Title: Neonatal versus normal-hearing adult mouse cochlea proteome (1 to 251 of 502)

Whole cochleae from male BALB/c pups in the first postnatal week were compared with cochleae from about one-month-old adults with normal hearing. Mice start to hear around postnatal days 12 to 14. Between birth and adulthood the sensory epithelium matures, the tectorial membrane matures, auditory nerve fibres become myelinated, and the cartilaginous otic capsule ossifies.

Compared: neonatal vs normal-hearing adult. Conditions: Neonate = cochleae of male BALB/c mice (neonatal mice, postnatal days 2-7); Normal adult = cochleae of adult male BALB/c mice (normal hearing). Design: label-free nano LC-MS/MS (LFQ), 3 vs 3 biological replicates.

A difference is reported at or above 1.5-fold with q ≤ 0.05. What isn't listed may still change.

Of 1245 proteins tested, 272 were higher and 230 lower in “Neonate” than in “Normal adult”.

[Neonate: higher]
- Hapln1 [Q9QUP5]  520x, 3/3 agree, q=1e-06
- Matn4 [O89029]  390x, 3/3 agree, q=1e-05
- Matn1 [P51942]  190x, 3/3 agree, q=0.0003
- Npm1 [Q61937]  71x, 3/3 agree, q=0.0001
- Crym [O54983]  47x, 3/3 agree, q=0.0002
- Srsf1 [Q6PDM2]  18x, 3/3 agree, q=0.002
- Srsf3 [P84104]  17x, 3/3 agree, q=0.0004
- Nid2 [O88322]  13x, 3/3 agree, q=0.0002
- Ppic [P30412]  13x, 3/3 agree, q=0.0001
- Naca [P70670]  13x, 3/3 agree, q=4e-05
- Set [Q9EQU5]  11x, 3/3 agree, q=0.0003
- Atp5me [Q06185]  10x, 2/2 agree, q=0.007
- Fabp7 [P51880]  10x, 3/3 agree, q=0.002
- Acan [Q61282]  10x, 3/3 agree, q=1e-05
- Rps14 [P62264]  9.9x, 3/3 agree, q=0.0004
- Ugdh [O70475]  9.8x, 3/3 agree, q=0.0002
- Anp32a [O35381]  9.6x, 3/3 agree, q=0.001
- P4ha1 [Q60715]  9.2x, 3/3 agree, q=0.0004
- H1-5 [P43276]  8.7x, 3/3 agree, q=0.002
- Anp32b [Q9EST5]  8.7x, 3/3 agree, q=0.002
- H1-1 [P43275]  8.5x, 3/3 agree, q=0.0004
- Ptma [P26350]  8x, 3/3 agree, q=0.009
- Rcn1 [Q05186]  7.7x, 3/3 agree, q=0.001
- Otor [Q9JIE3]  7.4x, 3/3 agree, q=0.0001
- Cirbp [P60824]  6.9x, 3/3 agree, q=0.002
- Rps23 [P62267]  6.6x, 3/3 agree, q=0.0005
- Ckap4 [Q8BMK4]  6.2x, 3/3 agree, q=0.002
- Marcks [P26645]  6.2x, 3/3 agree, q=0.0006
- Ybx1 [P62960]  6x, 3/3 agree, q=0.002
- Rps13 [P62301]  5.8x, 3/3 agree, q=0.002
- Rps19 [Q9CZX8]  5.7x, 3/3 agree, q=0.0001
- Col12a1 [Q60847]  5.7x, 3/3 agree, q=0.001
- Bgn [P28653]  5.7x, 3/3 agree, q=0.0001
- Rps8 [P62242]  5.5x, 3/3 agree, q=0.002
- Fkbp10 [Q61576]  5.5x, 3/3 agree, q=0.0002
- Tmem263 [Q9DAM7]  5.4x, 3/3 agree, q=0.0006
- Ubap2l [Q80X50]  5.3x, 3/3 agree, q=0.001
- Basp1 [Q91XV3]  5.3x, 3/3 agree, q=0.0001
- Rbmxl1 [Q91VM5]  5x, 3/3 agree, q=0.0004
- Anp32e [P97822]  4.8x, 3/3 agree, q=0.001
- Rnase4 [Q9JJH1]  4.8x, 3/3 agree, q=0.005
- G3bp1 [P97855]  4.8x, 3/3 agree, q=0.001
- Rcn3 [Q8BH97]  4.7x, 3/3 agree, q=0.0008
- Alyref [O08583]  4.7x, 3/3 agree, q=0.0003
- Phb2 [O35129]  4.5x, 3/3 agree, q=0.001
- Rps18 [P62270]  4.5x, 3/3 agree, q=0.004
- Apoa4 [P06728]  4.5x, 3/3 agree, q=0.0001
- H1-4 [P43274]  4.4x, 3/3 agree, q=0.006
- Rplp1 [P47955]  4.3x, 3/3 agree, q=0.003
- Cbx1 [P83917]  4.3x, 3/3 agree, q=0.001
- Fmod [P50608]  4.2x, 3/3 agree, q=0.003
- Rbm3 [O89086]  4.1x, 3/3 agree, q=0.0004
- Fus [P56959]  4.1x, 3/3 agree, q=0.0004
- H1-2 [P15864]  4x, 3/3 agree, q=0.03
- Snrpb/Snrpn [P27048]  4x, 3/3 agree, q=0.0006
- Anxa5 [P48036]  4x, 3/3 agree, q=0.0005
- Gpx7 [Q99LJ6]  4x, 3/3 agree, q=0.04
- Ppib [P24369]  3.9x, 3/3 agree, q=0.002
- H4c1 [P62806]  3.9x, 3/3 agree, q=0.01
- Sarnp [Q9D1J3]  3.9x, 3/3 agree, q=0.0006
- Col11a1 [Q61245]  3.9x, 3/3 agree, q=0.005
- Btf3 [Q64152]  3.8x, 3/3 agree, q=0.005
- H1-3 [P43277]  3.8x, 3/3 agree, q=0.006
- Rps3a [P97351]  3.8x, 3/3 agree, q=0.009
- Col6a1 [Q04857]  3.8x, 3/3 agree, q=0.05
- Ewsr1 [Q61545]  3.7x, 3/3 agree, q=0.001
- Pdia4 [P08003]  3.6x, 3/3 agree, q=0.02
- Hspg2 [Q05793]  3.6x, 3/3 agree, q=0.0006
- Rpl7a [P12970]  3.6x, 3/3 agree, q=0.01
- Gaa [P70699]  3.6x, 3/3 agree, q=0.004
- Rpl5 [P47962]  3.5x, 3/3 agree, q=0.02
- Prrc1 [Q3UPH1]  3.5x, 3/3 agree, q=0.001
- Fn1 [P11276]  3.4x, 3/3 agree, q=0.001
- Hnrnpc [Q9Z204]  3.4x, 3/3 agree, q=0.0003
- Acp5 [Q05117]  3.4x, 3/3 agree, q=0.004
- Rps7 [P62082]  3.3x, 3/3 agree, q=0.002
- Nap1l1 [P28656]  3.3x, 3/3 agree, q=0.004
- Rps4x [P62702]  3.3x, 3/3 agree, q=0.007
- Lgmn [O89017]  3.3x, 3/3 agree, q=0.005
- Pdcd5 [P56812]  3.3x, 3/3 agree, q=0.004
- Rplp2 [P99027]  3.2x, 3/3 agree, q=0.001
- Clns1a [Q61189]  3.2x, 3/3 agree, q=0.003
- Srm [Q64674]  3.2x, 3/3 agree, q=0.005
- Prkcsh [O08795]  3.2x, 3/3 agree, q=0.001
- Nucb1 [Q02819]  3.1x, 3/3 agree, q=0.0006
- Lamc1 [P02468]  3.1x, 3/3 agree, q=0.005
- Col2a1 [P28481]  3.1x, 3/3 agree, q=0.006
- Pfdn5 [Q9WU28]  3.1x, 3/3 agree, q=0.007

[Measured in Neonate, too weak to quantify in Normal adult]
- Matn3 [O35701]  3/3 replicates
- Cdkn1c [P49919]  3/3 replicates
- Oc90 [Q9Z0L3]  3/3 replicates
- Srsf7 [Q8BL97]  3/3 replicates
- Rps25 [P62852]  3/3 replicates
- Rpl13 [P47963]  3/3 replicates
- Rpl31 [P62900]  3/3 replicates
- Mmp13 [P33435]  3/3 replicates
- Col10a1 [Q05306]  3/3 replicates
- Serpine2 [Q07235]  3/3 replicates
- Tra2b [P62996]  3/3 replicates
- Pabpn1 [Q8CCS6]  3/3 replicates
- Rpl19 [P84099]  3/3 replicates
- Ptn [P63089]  3/3 replicates
- Rpl35 [Q6ZWV7]  3/3 replicates
- Rpl27a [P14115]  3/3 replicates
- Rps26 [P62855]  3/3 replicates
- Srsf5 [O35326]  3/3 replicates
- Loxl4 [Q924C6]  3/3 replicates
- Mia [Q61865]  3/3 replicates
- Fau [P62867]  3/3 replicates
- Plod1 [Q9R0E2]  3/3 replicates
- Sf3a3 [Q9D554]  3/3 replicates
- Rpl24 [Q8BP67]  3/3 replicates
- Rpl17 [Q9CPR4]  3/3 replicates
- Mdk [P12025]  3/3 replicates
- Clec3a [Q9EPW4]  3/3 replicates
- Prph [P15331]  3/3 replicates
- Dbn1 [Q9QXS6]  3/3 replicates
- Dab2 [P98078]  3/3 replicates
- Fstl1 [Q62356]  3/3 replicates
- Fip1l1 [Q9D824]  3/3 replicates
- Nenf [Q9CQ45]  3/3 replicates
- Lztfl1 [Q9JHQ5]  3/3 replicates
- Ncam1 [P13595]  3/3 replicates
- Crabp1 [P62965]  3/3 replicates
- Jpt1 [P97825]  3/3 replicates
- Selenof [Q9ERR7]  3/3 replicates
- Raly [Q64012]  3/3 replicates
- Mfge8 [P21956]  3/3 replicates
- Erlin2 [Q8BFZ9]  3/3 replicates
- Tubb6 [Q922F4]  3/3 replicates
- Crtap [Q9CYD3]  3/3 replicates
- P4ha2 [Q60716]  3/3 replicates
- Col4a2 [P08122]  3/3 replicates
- Igf2 [P09535]  3/3 replicates
- Tgfbi [P82198]  3/3 replicates
- Srrt [Q99MR6]  3/3 replicates
- Rpl37a [P61514]  3/3 replicates
- Srsf10 [Q9R0U0]  3/3 replicates
- Rpl10/Rpl10l [Q6ZWV3]  3/3 replicates
- G3bp2 [P97379]  3/3 replicates
- Igf2bp2 [Q5SF07]  3/3 replicates

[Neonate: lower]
- Coch [Q62507]  120x, 3/3 agree, q=8e-06
- Glul [P15105]  68x, 3/3 agree, q=2e-05
- S100a9 [P31725]  63x, 3/3 agree, q=1e-05
- Apod [P51910]  52x, 2/2 agree, q=0.0001
- Mpz [P27573]  44x, 3/3 agree, q=0.0001
- Mbp [P04370]  38x, 3/3 agree, q=0.0002
- S100b [P50114]  32x, 3/3 agree, q=0.0001
- Slc12a2 [P55012]  32x, 3/3 agree, q=0.0004
- Ngp [O08692]  28x, 3/3 agree, q=8e-05
- S100a8 [P27005]  17x, 2/2 agree, q=0.0001
- Gfap [P03995]  16x, 3/3 agree, q=0.002
- Calb2 [Q08331]  15x, 3/3 agree, q=0.0001
- Coro1a [O89053]  13x, 3/3 agree, q=3e-05
- Fbxo2 [Q80UW2]  11x, 3/3 agree, q=1e-05
- S100a1 [P56565]  11x, 3/3 agree, q=0.0006
- Ca2 [P00920]  10x, 3/3 agree, q=0.0002
- Ptgds [O09114]  9.8x, 2/2 agree, q=0.0002
- Tectb [O08524]  9.2x, 3/3 agree, q=0.0005
- Tuba4a [P68368]  9.2x, 3/3 agree, q=8e-05
- Csrp1 [P97315]  9.2x, 3/3 agree, q=0.0002
- Ca3 [P16015]  8.4x, 3/3 agree, q=0.0001
- Dync1h1 [Q9JHU4]  8.3x, 3/3 agree, q=0.005
- Lsp1 [P19973]  8.1x, 2/2 agree, q=0.0003
- Cryab [P23927]  8x, 3/3 agree, q=0.0002
- Gstm2 [P15626]  7.7x, 3/3 agree, q=0.0008
- Nefh [P19246]  7.7x, 3/3 agree, q=0.0004
- Ndrg1 [Q62433]  7.1x, 3/3 agree, q=0.0002
- Eno2 [P17183]  6.8x, 3/3 agree, q=0.0001
- Hspb1 [P14602]  6.6x, 3/3 agree, q=0.0003
- Skp1 [Q9WTX5]  6.2x, 3/3 agree, q=0.0001
- Gas2 [P11862]  6.2x, 3/3 agree, q=0.0002
- Prx [O55103]  6.2x, 3/3 agree, q=0.003
- Iqgap2 [Q3UQ44]  5.8x, 3/3 agree, q=0.0004
- Pzp [Q61838]  5.7x, 3/3 agree, q=0.0001
- Got1 [P05201]  5.4x, 3/3 agree, q=0.0001
- Ckb [Q04447]  5.3x, 3/3 agree, q=0.0001
- Nebl [Q9DC07]  5.3x, 3/3 agree, q=0.0008
- Actn1 [Q7TPR4]  5.1x, 3/3 agree, q=0.0002
- Csad [Q9DBE0]  5.1x, 3/3 agree, q=0.005
- Ces1c [P23953]  4.9x, 3/3 agree, q=0.0006
- Ldhb [P16125]  4.8x, 3/3 agree, q=0.0003
- G6pdx [Q00612]  4.7x, 3/3 agree, q=0.0008
- Vat1 [Q62465]  4.7x, 3/3 agree, q=0.002
- Gpi [P06745]  4.7x, 3/3 agree, q=0.0002
- Clu [Q06890]  4.6x, 3/3 agree, q=0.0002
- Aif1l [Q9EQX4]  4.6x, 2/2 agree, q=0.006
- Gstm1 [P10649]  4.5x, 3/3 agree, q=0.001
- Arhgdib [Q61599]  4.4x, 3/3 agree, q=0.0008
- Sord [Q64442]  4.4x, 3/3 agree, q=0.0004
- Apoa2 [P09813]  4.2x, 2/2 agree, q=0.002
- Fah [P35505]  4.2x, 2/2 agree, q=0.003
- Abhd14b [Q8VCR7]  4.1x, 3/3 agree, q=0.001
- Serpina3k [P07759]  4.1x, 3/3 agree, q=0.0001
- Got2 [P05202]  4.1x, 3/3 agree, q=0.003
- Pdxk [Q8K183]  4x, 3/3 agree, q=0.0007
- Cnp [P16330]  4x, 2/2 agree, q=0.009
- Rida [P52760]  4x, 3/3 agree, q=0.002
- Lta4h [P24527]  3.9x, 3/3 agree, q=0.0003
- Mapk1 [P63085]  3.9x, 3/3 agree, q=0.001
- Tagln [P37804]  3.8x, 2/2 agree, q=0.002
- Fabp4 [P04117]  3.8x, 3/3 agree, q=0.003
- Pgd [Q9DCD0]  3.7x, 3/3 agree, q=0.0006
- Ak1 [Q9R0Y5]  3.7x, 3/3 agree, q=0.0006
- Ahsg [P29699]  3.4x, 3/3 agree, q=0.0006
- Gsta4 [P24472]  3.4x, 3/3 agree, q=0.001
- Lcp1 [Q61233]  3.4x, 3/3 agree, q=0.0008
- Pfkl [P12382]  3.4x, 3/3 agree, q=0.01
- Sorbs1 [Q62417]  3.3x, 3/3 agree, q=0.002
- Hbb-b2 [P02089]  3.3x, 3/3 agree, q=0.0006
- Tecta [O08523]  3.3x, 3/3 agree, q=0.01
- Cap1 [P40124]  3.2x, 3/3 agree, q=0.002
- Ahcyl2 [Q68FL4]  3.2x, 3/3 agree, q=0.03
- F2 [P19221]  3.2x, 3/3 agree, q=0.003
- Niban2 [Q8R1F1]  3.1x, 2/2 agree, q=0.01
- Thbs1 [P35441]  3x, 3/3 agree, q=0.0006
- Blvrb [Q923D2]  3x, 3/3 agree, q=0.0007
- Ckmt1 [P30275]  3x, 3/3 agree, q=0.01
- Hba [P01942]  3x, 3/3 agree, q=0.001
- Myh9 [Q8VDD5]  3x, 3/3 agree, q=0.02
- Isyna1 [Q9JHU9]  3x, 2/2 agree, q=0.005
- Cs [Q9CZU6]  3x, 3/3 agree, q=0.003
- Hpx [Q91X72]  3x, 3/3 agree, q=0.007
- Clec3b [P43025]  2.9x, 3/3 agree, q=0.003
- Hk1 [P17710]  2.9x, 2/2 agree, q=0.02
- Vcl [Q64727]  2.9x, 3/3 agree, q=0.0009
- Aldh7a1 [Q9DBF1]  2.9x, 3/3 agree, q=0.004
- Serpina1c [Q00896]  2.8x, 3/3 agree, q=0.005
- Ilk [O55222]  2.8x, 3/3 agree, q=0.004

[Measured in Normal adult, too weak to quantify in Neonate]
- Ceacam16 [E9QA28]  3/3 replicates
- Ltf [P08071]  3/3 replicates
- Chil3 [O35744]  3/3 replicates
- Mug1 [P28665]  3/3 replicates
- Lcn2 [P11672]  3/3 replicates
- Inmt [P40936]  3/3 replicates
- Pglyrp1 [O88593]  3/3 replicates
- Ca1 [P13634]  3/3 replicates
- Gpd1 [P13707]  3/3 replicates
- Bdh2 [Q8JZV9]  3/3 replicates
- Ighm [P01872]  3/3 replicates
- Retnlg [Q8K426]  3/3 replicates
- Hp [Q61646]  3/3 replicates
- Bpgm [P15327]  3/3 replicates
- Ca13 [Q9D6N1]  3/3 replicates
- Dnase1 [P49183]  3/3 replicates
- Pdlim2 [Q8R1G6]  3/3 replicates
- Mavs [Q8VCF0]  3/3 replicates
- Ces1d [Q8VCT4]  3/3 replicates
- Myh4 [Q5SX39]  3/3 replicates
- Rpia [P47968]  3/3 replicates
- Gstt3 [Q99L20]  3/3 replicates

Proteins higher in the neonates are dominated by cartilage matrix components (Hapln1, matrilins, aggrecan, type X collagen, Mmp13) and by nuclear, splicing and ribosomal proteins, which fit a growing tissue with a cartilaginous capsule. Higher in adults are cochlin, glial and myelin proteins (Mpz, Mbp, S100b, Gfap) and the tectorial membrane proteins beta-tectorin and CEACAM16, which track cochlear maturation. Many adult-only or adult-high proteins are neutrophil granule proteins (Ltf, Lcn2, Ngp, S100-A8/A9), which most likely come from marrow in the ossified adult bone and not from the cochlear tissues themselves.